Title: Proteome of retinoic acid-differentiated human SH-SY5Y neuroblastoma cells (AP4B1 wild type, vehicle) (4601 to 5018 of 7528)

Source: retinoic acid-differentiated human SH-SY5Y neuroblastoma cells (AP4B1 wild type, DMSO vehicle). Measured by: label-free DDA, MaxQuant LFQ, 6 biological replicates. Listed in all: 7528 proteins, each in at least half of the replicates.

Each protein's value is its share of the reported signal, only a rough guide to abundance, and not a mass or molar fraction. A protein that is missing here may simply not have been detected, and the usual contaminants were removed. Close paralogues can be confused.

MBOAT2 (Membrane-bound glycerophospholipid O-acyltransferase 2): 17 ppm; MED20 (Mediator of RNA polymerase II transcription subunit 20): 17 ppm; CAPN7 (Calpain-7): 17 ppm; DDX31 (ATP-dependent DNA helicase DDX31): 17 ppm; NCAPD3 (Condensin-2 complex subunit D3): 17 ppm; TRIM65 (E3 ubiquitin-protein ligase TRIM65): 17 ppm; RPP40 (Ribonuclease P protein subunit p40): 17 ppm; PNPLA8 (Calcium-independent phospholipase A2-gamma): 17 ppm; TRIP10 (Cdc42-interacting protein 4): 17 ppm; STXBP4 (Syntaxin-binding protein 4): 17 ppm; ANKS1A (Ankyrin repeat and SAM domain-containing protein 1A): 17 ppm; BACH2 (Transcription regulator protein BACH2): 17 ppm; Mgu (Uroporphyrinogen-III synthase): 17 ppm; LARP6 (La-related protein 6): 17 ppm; AAR2 (Protein AAR2 homolog): 17 ppm.
COIL (Coilin): 17 ppm; NRXN1 (Neurexin-1): 17 ppm; MAPK7 (Mitogen-activated protein kinase 7): 17 ppm; SLX9 (Ribosome biogenesis protein SLX9 homolog): 17 ppm; TMEM70 (Transmembrane protein 70, mitochondrial): 17 ppm; SMCR8 (Guanine nucleotide exchange protein SMCR8): 17 ppm; EMC10 (ER membrane protein complex subunit 10): 17 ppm; LYN (Tyrosine-protein kinase Lyn): 17 ppm; TDP2 (Tyrosyl-DNA phosphodiesterase 2): 17 ppm; PSMG2 (Proteasome assembly chaperone 2): 17 ppm; PAXX (Protein PAXX): 17 ppm; TMEM41B (Transmembrane protein 41B): 17 ppm; FAM221A (Protein FAM221A): 17 ppm; TCEAL4 (Transcription elongation factor A protein-like 4): 17 ppm; UBE2G2 (Ubiquitin-conjugating enzyme E2 G2): 17 ppm.
ARB2A (Cotranscriptional regulator ARB2A): 17 ppm; RIOK1 (Serine/threonine-protein kinase RIO1): 17 ppm; DNAJC17 (DnaJ homolog subfamily C member 17): 17 ppm; NOP10 (H/ACA ribonucleoprotein complex subunit 3): 17 ppm; HPS6 (BLOC-2 complex member HPS6): 17 ppm; ERGIC3 (Endoplasmic reticulum-Golgi intermediate compartment protein 3): 17 ppm; TSHZ3 (Teashirt homolog 3): 17 ppm; PPFIA1 (Liprin-alpha-1): 17 ppm; MNT (Max-binding protein MNT): 17 ppm; PRR3 (Proline-rich protein 3): 17 ppm; RAB3B (Ras-related protein Rab-3B): 17 ppm; ACAP2 (Arf-GAP with coiled-coil, ANK repeat and PH domain-containing protein 2): 17 ppm; CMC1 (COX assembly mitochondrial protein homolog): 17 ppm; RALBP1 (RalA-binding protein 1): 17 ppm; ZRSR2 (U2 small nuclear ribonucleoprotein auxiliary factor 35 kDa subunit-related protein 2): 17 ppm, detected in 5 of 6.
GLCCI1 (Glucocorticoid-induced transcript 1 protein): 17 ppm; CAPN5 (Calpain-5): 17 ppm; AFF4 (AF4/FMR2 family member 4): 17 ppm; BPGM (Bisphosphoglycerate mutase): 17 ppm; LYRM7 (Complex III assembly factor LYRM7): 17 ppm; NFKBIB (NF-kappa-B inhibitor beta): 17 ppm; MAP6 (Microtubule-associated protein 6): 17 ppm; HOXD8 (Homeobox protein Hox-D8): 17 ppm; GPC1 (Glypican-1): 17 ppm; GINS1 (DNA replication complex GINS protein PSF1): 17 ppm; RNF123 (E3 ubiquitin-protein ligase RNF123): 17 ppm; PDP1 ([Pyruvate dehydrogenase [acetyl-transferring]]-phosphatase 1, mitochondrial): 17 ppm; RAP1GAP (Rap1 GTPase-activating protein 1): 17 ppm; PHF2 (Lysine-specific demethylase PHF2): 17 ppm; FAM168A (Protein FAM168A): 17 ppm.
ACOX3 (Peroxisomal acyl-coenzyme A oxidase 3): 17 ppm; FKBP1B (Peptidyl-prolyl cis-trans isomerase FKBP1B): 17 ppm; NFYA (Nuclear transcription factor Y subunit alpha): 17 ppm; VPS37C (Vacuolar protein sorting-associated protein 37C): 17 ppm; GCH1 (GTP cyclohydrolase 1): 17 ppm; DNAJB5 (DnaJ homolog subfamily B member 5): 17 ppm; GNAZ (Guanine nucleotide-binding protein G(z) subunit alpha): 17 ppm; THADA (tRNA (32-2'-O)-methyltransferase regulator THADA): 17 ppm; SIGMAR1 (Sigma non-opioid intracellular receptor 1): 17 ppm; CEP44 (Centrosomal protein of 44 kDa): 17 ppm; STARD4 (StAR-related lipid transfer protein 4): 17 ppm; PPP2R5B (Serine/threonine-protein phosphatase 2A 56 kDa regulatory subunit beta isoform): 17 ppm; MEAF6 (Chromatin modification-related protein MEAF6): 17 ppm; GOLGA5 (Golgin subfamily A member 5): 17 ppm; RETSAT (All-trans-retinol 13,14-reductase): 17 ppm.
APAF1 (Apoptotic protease-activating factor 1): 17 ppm; PACSIN3 (Protein kinase C and casein kinase substrate in neurons protein 3): 16 ppm; YES1 (Tyrosine-protein kinase Yes): 16 ppm; HAUS5 (HAUS augmin-like complex subunit 5): 16 ppm; CAMK1 (Calcium/calmodulin-dependent protein kinase type 1): 16 ppm; BRD9 (Bromodomain-containing protein 9): 16 ppm; GRAMD4 (GRAM domain-containing protein 4): 16 ppm; SQLE (Squalene monooxygenase): 16 ppm; MRGBP (MRG/MORF4L-binding protein): 16 ppm; C5orf22 (UPF0489 protein C5orf22): 16 ppm; ZYG11B (Protein zyg-11 homolog B): 16 ppm; ZNF281 (Zinc finger protein 281): 16 ppm; COQ8A (Atypical kinase COQ8A, mitochondrial): 16 ppm; TRAPPC6B (Trafficking protein particle complex subunit 6B): 16 ppm; NVL (Nuclear valosin-containing protein-like): 16 ppm.
CHTF8 (Chromosome transmission fidelity protein 8 homolog): 16 ppm, detected in 5 of 6; SLC35E1 (Solute carrier family 35 member E1): 16 ppm; RMND5A (E3 ubiquitin-protein transferase RMND5A): 16 ppm; SRGAP3 (SLIT-ROBO Rho GTPase-activating protein 3): 16 ppm; RRAS (Ras-related protein R-Ras): 16 ppm; SCRN3 (Secernin-3): 16 ppm; AMT (Aminomethyltransferase, mitochondrial): 16 ppm; ELF2 (ETS-related transcription factor Elf-2): 16 ppm; SLC27A3 (Long-chain fatty acid transport protein 3): 16 ppm; IFT70A (Intraflagellar transport protein 70A): 16 ppm; HSD17B8 ((3R)-3-hydroxyacyl-CoA dehydrogenase): 16 ppm; MRFAP1 (MORF4 family-associated protein 1): 16 ppm, detected in 5 of 6; ASCC1 (Activating signal cointegrator 1 complex subunit 1): 16 ppm; PTGR2 (Prostaglandin reductase 2): 16 ppm; CNOT7 (CCR4-NOT transcription complex subunit 7): 16 ppm.
CLYBL (Citramalyl-CoA lyase, mitochondrial): 16 ppm; ACAD8 (Isobutyryl-CoA dehydrogenase, mitochondrial): 16 ppm; ROR1 (Inactive tyrosine-protein kinase transmembrane receptor ROR1): 16 ppm; IFT56 (Intraflagellar transport protein 56): 16 ppm; EZH2 (Histone-lysine N-methyltransferase EZH2): 16 ppm; STAT2 (Signal transducer and activator of transcription 2): 16 ppm; CDC26 (Anaphase-promoting complex subunit CDC26): 16 ppm; FKRP (Ribitol 5-phosphate transferase FKRP): 16 ppm; TBCEL (Tubulin-specific chaperone cofactor E-like protein): 16 ppm; DENND1A (DENN domain-containing protein 1A): 16 ppm; NDEL1 (Nuclear distribution protein nudE-like 1): 16 ppm, detected in 4 of 6; TPMT (Thiopurine S-methyltransferase): 16 ppm; TOPBP1 (DNA topoisomerase 2-binding protein 1): 16 ppm; SRGAP1 (SLIT-ROBO Rho GTPase-activating protein 1): 16 ppm; UBN2 (Ubinuclein-2): 16 ppm.
ZMIZ1 (Zinc finger MIZ domain-containing protein 1): 16 ppm; LRRC8C (Volume-regulated anion channel subunit LRRC8C): 16 ppm; SSH3 (Protein phosphatase Slingshot homolog 3): 16 ppm; TRUB1 (Pseudouridylate synthase TRUB1): 16 ppm; SHPRH (E3 ubiquitin-protein ligase SHPRH): 16 ppm; ARHGEF12 (Rho guanine nucleotide exchange factor 12): 16 ppm; YIPF6 (Protein YIPF6): 16 ppm; IFT22 (Intraflagellar transport protein 22 homolog): 16 ppm; INF2 (Inverted formin-2): 16 ppm; UPF3B (Regulator of nonsense transcripts 3B): 16 ppm; ZNF581 (Zinc finger protein 581): 16 ppm; POM121 (Nuclear envelope pore membrane protein POM 121): 16 ppm, detected in 5 of 6; CCDC71L (Coiled-coil domain-containing protein 71L): 16 ppm; HS2ST1 (Heparan sulfate 2-O-sulfotransferase 1): 16 ppm; IQSEC1 (IQ motif and SEC7 domain-containing protein 1): 16 ppm.
KIAA2013 (Uncharacterized protein KIAA2013): 16 ppm; POLR3E (DNA-directed RNA polymerase III subunit RPC5): 16 ppm; NSMCE3 (Non-structural maintenance of chromosomes element 3 homolog): 16 ppm; GNB5 (Guanine nucleotide-binding protein subunit beta-5): 16 ppm; CHKA (Choline kinase alpha): 16 ppm; ANTXR1 (Anthrax toxin receptor 1): 16 ppm; CEP43 (Centrosomal protein 43): 16 ppm; PCF11 (Pre-mRNA cleavage complex 2 protein Pcf11): 16 ppm; EIF4E2 (Eukaryotic translation initiation factor 4E type 2): 16 ppm; MMP2 (72 kDa type IV collagenase): 16 ppm; DYNLT3 (Dynein light chain Tctex-type 3): 16 ppm; ANKMY2 (Ankyrin repeat and MYND domain-containing protein 2): 16 ppm; ZFYVE16 (Zinc finger FYVE domain-containing protein 16): 16 ppm; DICER1 (Endoribonuclease Dicer): 16 ppm; ATP6V0A2 (V-type proton ATPase 116 kDa subunit a 2): 16 ppm.
NABP2 (SOSS complex subunit B1): 16 ppm; AZI2 (5-azacytidine-induced protein 2): 16 ppm; TRMT1 (tRNA (guanine(26)-N(2))-dimethyltransferase): 16 ppm; HELZ (Probable helicase with zinc finger domain): 16 ppm; NID1 (Nidogen-1): 16 ppm; WDR91 (WD repeat-containing protein 91): 16 ppm; GPALPP1 (GPALPP motifs-containing protein 1): 16 ppm; NSRP1 (Nuclear speckle splicing regulatory protein 1): 16 ppm; CREBBP (CREB-binding protein): 16 ppm; ZFYVE1 (Zinc finger FYVE domain-containing protein 1): 16 ppm; HIVEP2 (Transcription factor HIVEP2): 16 ppm; LCP1 (Plastin-2): 16 ppm; TRIOBP (TRIO and F-actin-binding protein): 16 ppm; ABCD1 (ATP-binding cassette sub-family D member 1): 16 ppm; ARVCF (Splicing regulator ARVCF): 16 ppm.
CEP128 (Centrosomal protein of 128 kDa): 16 ppm; LGALS3 (Galectin-3): 16 ppm; RABGAP1L (Rab GTPase-activating protein 1-like): 16 ppm; MED14 (Mediator of RNA polymerase II transcription subunit 14): 16 ppm; ANAPC4 (Anaphase-promoting complex subunit 4): 16 ppm; SMAD1 (Mothers against decapentaplegic homolog 1): 16 ppm; AP3M2 (AP-3 complex subunit mu-2): 16 ppm; ANKRD54 (Ankyrin repeat domain-containing protein 54): 16 ppm; MNAT1 (CDK-activating kinase assembly factor MAT1): 16 ppm; UBTD2 (Ubiquitin domain-containing protein 2): 16 ppm; COL6A1 (Collagen alpha-1(VI) chain): 16 ppm; POLR3D (DNA-directed RNA polymerase III subunit RPC4): 16 ppm; OSBPL2 (Oxysterol-binding protein-related protein 2): 16 ppm; SNX8 (Sorting nexin-8): 16 ppm; MUL1 (Mitochondrial ubiquitin ligase activator of NFKB 1): 16 ppm.
PICK1 (PRKCA-binding protein): 16 ppm; KATNAL1 (Katanin p60 ATPase-containing subunit A-like 1): 16 ppm; UBE3C (Ubiquitin-protein ligase E3C): 16 ppm; ISCA1 (Iron-sulfur cluster assembly 1 homolog, mitochondrial): 16 ppm; MLLT1 (Protein ENL): 16 ppm; ARFGEF2 (Brefeldin A-inhibited guanine nucleotide-exchange protein 2): 16 ppm; SOS2 (Son of sevenless homolog 2): 16 ppm; TBC1D17 (TBC1 domain family member 17): 16 ppm; SYNJ1 (Synaptojanin-1): 16 ppm; KRIT1 (Krev interaction trapped protein 1): 16 ppm; NSMCE1 (Non-structural maintenance of chromosomes element 1 homolog): 16 ppm; GFER (FAD-linked sulfhydryl oxidase ALR): 16 ppm, detected in 5 of 6; VPS13A (Intermembrane lipid transfer protein VPS13A): 16 ppm; PDK3 ([Pyruvate dehydrogenase (acetyl-transferring)] kinase isozyme 3, mitochondrial): 16 ppm; MBNL2 (Muscleblind-like protein 2): 16 ppm.
PDRG1 (p53 and DNA damage-regulated protein 1): 16 ppm; FHIP2A (FHF complex subunit HOOK interacting protein 2A): 16 ppm; OTUD7B (OTU domain-containing protein 7B): 16 ppm; SETD7 (Histone-lysine N-methyltransferase SETD7): 16 ppm; WDR74 (WD repeat-containing protein 74): 16 ppm; DHRSX (Polyprenol dehydrogenase): 16 ppm; HDAC8 (Histone deacetylase 8): 16 ppm; SLMAP (Sarcolemmal membrane-associated protein): 16 ppm; GHDC (GH3 domain-containing protein): 16 ppm; HDDC2 (5'-deoxynucleotidase HDDC2): 16 ppm; TACC2 (Transforming acidic coiled-coil-containing protein 2): 16 ppm; XRN1 (5'-3' exoribonuclease 1): 16 ppm; LSG1 (Large subunit GTPase 1 homolog): 16 ppm; CASP2 (Caspase-2): 15 ppm; BSDC1 (BSD domain-containing protein 1): 15 ppm.
MCM3AP (Germinal-center associated nuclear protein): 15 ppm; ZC3H13 (Zinc finger CCCH domain-containing protein 13): 15 ppm; GAREM1 (GRB2-associated and regulator of MAPK protein 1): 15 ppm; ODC1 (Ornithine decarboxylase): 15 ppm; CNOT4 (CCR4-NOT transcription complex subunit 4): 15 ppm; STX4 (Syntaxin-4): 15 ppm; AK4 (Adenylate kinase 4, mitochondrial): 15 ppm; POLD2 (DNA polymerase delta subunit 2): 15 ppm; SARAF (Store-operated calcium entry-associated regulatory factor): 15 ppm; FAM168B (Myelin-associated neurite-outgrowth inhibitor): 15 ppm; BRMS1L (Breast cancer metastasis-suppressor 1-like protein): 15 ppm; ELFN1 (Protein ELFN1): 15 ppm; PODXL2 (Podocalyxin-like protein 2): 15 ppm; DCAF13 (DDB1- and CUL4-associated factor 13): 15 ppm; OSBPL3 (Oxysterol-binding protein-related protein 3): 15 ppm.
MED8 (Mediator of RNA polymerase II transcription subunit 8): 15 ppm; CRTC2 (CREB-regulated transcription coactivator 2): 15 ppm; CELSR3 (Cadherin EGF LAG seven-pass G-type receptor 3): 15 ppm; PRPF18 (Pre-mRNA-splicing factor 18): 15 ppm; ERCC1 (DNA excision repair protein ERCC-1): 15 ppm; PPT2 (Lysosomal thioesterase PPT2): 15 ppm; RND3 (Rho-related GTP-binding protein RhoE): 15 ppm; MGAT5 (Alpha-1,6-mannosylglycoprotein 6-beta-N-acetylglucosaminyltransferase A): 15 ppm; SCRN2 (Secernin-2): 15 ppm; KALRN (Kalirin): 15 ppm; DSN1 (Kinetochore-associated protein DSN1 homolog): 15 ppm; ARL10 (ADP-ribosylation factor-like protein 10): 15 ppm; RPUSD2 (Pseudouridylate synthase RPUSD2): 15 ppm; PAM (Peptidyl-glycine alpha-amidating monooxygenase): 15 ppm; FBXW11 (F-box/WD repeat-containing protein 11): 15 ppm.
RRP7A (Ribosomal RNA-processing protein 7 homolog A): 15 ppm; HDAC4 (Histone deacetylase 4): 15 ppm; HIRIP3 (HIRA-interacting protein 3): 15 ppm; INPP5K (Inositol polyphosphate 5-phosphatase K): 15 ppm; POLR3H (DNA-directed RNA polymerase III subunit RPC8): 15 ppm; PYGL (Glycogen phosphorylase, liver form): 15 ppm; CHURC1 (Protein Churchill): 15 ppm; CASKIN2 (Caskin-2): 15 ppm; IGFBP5 (Insulin-like growth factor-binding protein 5): 15 ppm; METTL26 (Methyltransferase-like 26): 15 ppm; TAB1 (TGF-beta-activated kinase 1 and MAP3K7-binding protein 1): 15 ppm; GM2A (Ganglioside GM2 activator): 15 ppm; KLHL25 (Kelch-like protein 25): 15 ppm, detected in 5 of 6; HMG20A (High mobility group protein 20A): 15 ppm; ZNF800 (Zinc finger protein 800): 15 ppm.
PARP2 (Poly [ADP-ribose] polymerase 2): 15 ppm; WDR59 (GATOR2 complex protein WDR59): 15 ppm; UAP1L1 (UDP-N-acetylhexosamine pyrophosphorylase-like protein 1): 15 ppm; ZNF532 (Zinc finger protein 532): 15 ppm; FAM234A (Protein FAM234A): 15 ppm; CGREF1 (Cell growth regulator with EF hand domain protein 1): 15 ppm, detected in 5 of 6; INTS9 (Integrator complex subunit 9): 15 ppm; ALKBH4 (Alpha-ketoglutarate-dependent dioxygenase alkB homolog 4): 15 ppm; GTF2H2 (General transcription factor IIH subunit 2): 15 ppm; TAF6 (Transcription initiation factor TFIID subunit 6): 15 ppm; SETD1A (Histone-lysine N-methyltransferase SETD1A): 15 ppm; APLP2 (Amyloid beta precursor like protein 2): 15 ppm; NPDC1 (Neural proliferation differentiation and control protein 1): 15 ppm; AVEN (Cell death regulator Aven): 15 ppm; CYP20A1 (Cytochrome P450 20A1): 15 ppm.
FHL3 (Four and a half LIM domains protein 3): 15 ppm; GEMIN6 (Gem-associated protein 6): 15 ppm; ARID4B (AT-rich interactive domain-containing protein 4B): 15 ppm; CLN5 (Bis(monoacylglycero)phosphate synthase CLN5): 15 ppm; RAP1GAP2 (Rap1 GTPase-activating protein 2): 15 ppm; N4BP1 (NEDD4-binding protein 1): 15 ppm; NCOR2 (Nuclear receptor corepressor 2): 15 ppm; AGO3 (Protein argonaute-3): 15 ppm; GNL3L (Guanine nucleotide-binding protein-like 3-like protein): 15 ppm; WDCP (WD repeat and coiled-coil-containing protein): 15 ppm; STX6 (Syntaxin-6): 15 ppm; LRRC8A (Volume-regulated anion channel subunit LRRC8A): 15 ppm; SERINC1 (Serine incorporator 1): 15 ppm; TADA3 (Transcriptional adapter 3): 15 ppm; CNTN1 (Contactin-1): 15 ppm.
KBTBD11 (Kelch repeat and BTB domain-containing protein 11): 15 ppm; DDX59 (Probable ATP-dependent RNA helicase DDX59): 15 ppm; SIN3B (Paired amphipathic helix protein Sin3b): 15 ppm; ATG5 (Autophagy protein 5): 15 ppm; COMMD8 (COMM domain-containing protein 8): 15 ppm; YIF1B (Protein YIF1B): 15 ppm; SPRYD7 (SPRY domain-containing protein 7): 15 ppm; NFASC (Neurofascin): 15 ppm; RAPGEF2 (Rap guanine nucleotide exchange factor 2): 15 ppm; EHBP1L1 (EH domain-binding protein 1-like protein 1): 15 ppm; UBE2B (Ubiquitin-conjugating enzyme E2 B): 15 ppm; MAPK11 (Mitogen-activated protein kinase 11): 15 ppm; ANLN (Anillin): 15 ppm; HLTF (Helicase-like transcription factor): 15 ppm; TRMT2A (tRNA (uracil-5-)-methyltransferase homolog A): 15 ppm.
CNNM4 (Metal transporter CNNM4): 15 ppm; RFX1 (MHC class II regulatory factor RFX1): 15 ppm; CENPH (Centromere protein H): 15 ppm; NBN (Nibrin): 15 ppm; TWIST1 (Twist-related protein 1): 15 ppm; SHC1 (SHC-transforming protein 1): 15 ppm; PCDHGC3 (Protocadherin gamma-C3): 15 ppm; ARHGAP31 (Rho GTPase-activating protein 31): 15 ppm; CTDP1 (RNA polymerase II subunit A C-terminal domain phosphatase): 15 ppm; DTNA (Dystrobrevin alpha): 15 ppm; CNST (Consortin): 15 ppm; RIN1 (Ras and Rab interactor 1): 15 ppm; PNMA2 (Paraneoplastic antigen Ma2): 15 ppm; POGK (Pogo transposable element with KRAB domain): 15 ppm; HAUS3 (HAUS augmin-like complex subunit 3): 15 ppm.
LAGE3 (EKC/KEOPS complex subunit LAGE3): 15 ppm; MALT1 (Mucosa-associated lymphoid tissue lymphoma translocation protein 1): 15 ppm; GCC1 (GRIP and coiled-coil domain-containing protein 1): 15 ppm; RNF14 (E3 ubiquitin-protein ligase RNF14): 15 ppm; XPR1 (Solute carrier family 53 member 1): 15 ppm; RPS19BP1 (Active regulator of SIRT1): 15 ppm; STIM1 (Stromal interaction molecule 1): 15 ppm; TOE1 (Target of EGR1 protein 1): 15 ppm; CADPS (Calcium-dependent secretion activator 1): 15 ppm; CEP164 (Centrosomal protein of 164 kDa): 15 ppm, detected in 4 of 6; SPAG5 (Sperm-associated antigen 5): 15 ppm; MAGI3 (Membrane-associated guanylate kinase, WW and PDZ domain-containing protein 3): 15 ppm; NFX1 (Transcriptional repressor NF-X1): 15 ppm; LBH (Protein LBH): 15 ppm; OPTN (Optineurin): 15 ppm.
CLP1 (Polyribonucleotide 5'-hydroxyl-kinase Clp1): 15 ppm; ASPM (Abnormal spindle-like microcephaly-associated protein): 15 ppm, detected in 5 of 6; DDX28 (Probable ATP-dependent RNA helicase DDX28): 15 ppm; TANC2 (Protein TANC2): 15 ppm; C8orf33 (UPF0488 protein C8orf33): 15 ppm; SMIM12 (Small integral membrane protein 12): 15 ppm; HGSNAT (Heparan-alpha-glucosaminide N-acetyltransferase): 15 ppm, detected in 5 of 6; NQO2 (Ribosyldihydronicotinamide dehydrogenase [quinone]): 15 ppm; RBCK1 (RanBP-type and C3HC4-type zinc finger-containing protein 1): 15 ppm; TADA1 (Transcriptional adapter 1): 15 ppm; CACUL1 (CDK2-associated and cullin domain-containing protein 1): 14 ppm; HELLS (Lymphoid-specific helicase): 14 ppm; ATP2B3 (Plasma membrane calcium-transporting ATPase 3): 14 ppm; ABCD2 (ATP-binding cassette sub-family D member 2): 14 ppm; MAX (Protein max): 14 ppm.
ISCA2 (Iron-sulfur cluster assembly 2 homolog, mitochondrial): 14 ppm; POFUT2 (GDP-fucose protein O-fucosyltransferase 2): 14 ppm; GEMIN2 (Gem-associated protein 2): 14 ppm; YEATS4 (YEATS domain-containing protein 4): 14 ppm; CAMKK2 (Calcium/calmodulin-dependent protein kinase kinase 2): 14 ppm; GATB (Glutamyl-tRNA(Gln) amidotransferase subunit B, mitochondrial): 14 ppm; HMMR (Hyaluronan mediated motility receptor): 14 ppm; CETN3 (Centrin-3): 14 ppm; CDAN1 (Codanin-1): 14 ppm; HAUS2 (HAUS augmin-like complex subunit 2): 14 ppm; ZNF609 (Zinc finger protein 609): 14 ppm; ISCU (Iron-sulfur cluster assembly enzyme ISCU): 14 ppm; ARFGAP3 (ADP-ribosylation factor GTPase-activating protein 3): 14 ppm; BICD2 (Protein bicaudal D homolog 2): 14 ppm; MYT1 (Myelin transcription factor 1): 14 ppm.
KHDC4 (KH homology domain-containing protein 4): 14 ppm; LZTS1 (Leucine zipper putative tumor suppressor 1): 14 ppm; POLR3B (DNA-directed RNA polymerase III subunit RPC2): 14 ppm; SHMT1 (Serine hydroxymethyltransferase, cytosolic): 14 ppm; APOL2 (Apolipoprotein L2): 14 ppm; NEO1 (Neogenin): 14 ppm; SIK3 (Serine/threonine-protein kinase SIK3): 14 ppm; BBLN (Bublin coiled-coil protein): 14 ppm; SMARCD3 (SWI/SNF-related matrix-associated actin-dependent regulator of chromatin subfamily D member 3): 14 ppm; STX1B (Syntaxin-1B): 14 ppm; MKRN1 (E3 ubiquitin-protein ligase makorin-1): 14 ppm; RYBP (RING1 and YY1-binding protein): 14 ppm; BLOC1S1 (Biogenesis of lysosome-related organelles complex 1 subunit 1): 14 ppm; LRCH3 (DISP complex protein LRCH3): 14 ppm; SV2C (Synaptic vesicle glycoprotein 2C): 14 ppm.
ERI1 (3'-5' exoribonuclease 1): 14 ppm; PJA2 (E3 ubiquitin-protein ligase Praja-2): 14 ppm; ZBTB8OS (Protein archease): 14 ppm; MTG1 (Mitochondrial ribosome-associated GTPase 1): 14 ppm; RNF113A (E3 ubiquitin-protein ligase RNF113A): 14 ppm; AKT1S1 (Proline-rich AKT1 substrate 1): 14 ppm; RP2 (Protein XRP2): 14 ppm; SHFL (Shiftless antiviral inhibitor of ribosomal frameshifting protein): 14 ppm, detected in 4 of 6; TMLHE (Trimethyllysine dioxygenase, mitochondrial): 14 ppm; WARS2 (Tryptophan--tRNA ligase, mitochondrial): 14 ppm; PROS1 (Vitamin K-dependent protein S): 14 ppm; HEATR5A (HEAT repeat-containing protein 5A): 14 ppm; NOP53 (Ribosome biogenesis protein NOP53): 14 ppm; SECISBP2L (Selenocysteine insertion sequence-binding protein 2-like): 14 ppm; BAG3 (BAG family molecular chaperone regulator 3): 14 ppm.
TANC1 (Protein TANC1): 14 ppm; TTC9 (Tetratricopeptide repeat protein 9A): 14 ppm; URB2 (Unhealthy ribosome biogenesis protein 2 homolog): 14 ppm; WNK3 (Serine/threonine-protein kinase WNK3): 14 ppm; COMMD7 (COMM domain-containing protein 7): 14 ppm; AKR1C1/AKR1C2 (Aldo-keto reductase family 1 member C1): 14 ppm; LPAR1 (Lysophosphatidic acid receptor 1): 14 ppm; DNAJC16 (DnaJ homolog subfamily C member 16): 14 ppm; ATG16L1 (Autophagy-related protein 16-1): 14 ppm; DAPK3 (Death-associated protein kinase 3): 14 ppm; VAMP4 (Vesicle-associated membrane protein 4): 14 ppm; TBC1D10B (TBC1 domain family member 10B): 14 ppm; CYTH3 (Cytohesin-3): 14 ppm; KATNBL1 (KATNB1-like protein 1): 14 ppm; EMC3 (ER membrane protein complex subunit 3): 14 ppm.
AKT2 (RAC-beta serine/threonine-protein kinase): 14 ppm; TMEM65 (Transmembrane protein 65): 14 ppm; C6orf120 (UPF0669 protein C6orf120): 14 ppm; WFS1 (Wolframin): 14 ppm; RSBN1 (Lysine-specific demethylase 9): 14 ppm; NR2C2 (Nuclear receptor subfamily 2 group C member 2): 14 ppm; SLC35F6 (Solute carrier family 35 member F6): 14 ppm; GON4L (GON-4-like protein): 14 ppm; GPSM2 (G-protein-signaling modulator 2): 14 ppm; DUSP6 (Dual specificity protein phosphatase 6): 14 ppm; TTC19 (Tetratricopeptide repeat protein 19, mitochondrial): 14 ppm; LAMA4 (Laminin subunit alpha-4): 14 ppm; SMG8 (Nonsense-mediated mRNA decay factor SMG8): 14 ppm.